Endoplasmic reticulum-golgi intermediate compartment 1 (ERGIC1) in Chlorocebus sabaeus [A0A0D9RB27]

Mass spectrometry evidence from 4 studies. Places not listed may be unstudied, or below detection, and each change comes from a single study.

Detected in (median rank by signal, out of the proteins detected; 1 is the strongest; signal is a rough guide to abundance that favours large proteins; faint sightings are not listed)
Vero E6 cells (Chlorocebus sabaeus with Severe acute respiratory syndrome coronavirus 2)	#1500 of 4400 (3 studies, 1100 to 2300)
Vero E6 cells	#2400 of 5100 (2 studies, 2000 to 2800)
COS-7 cells	#4600 of 7900 (1 study)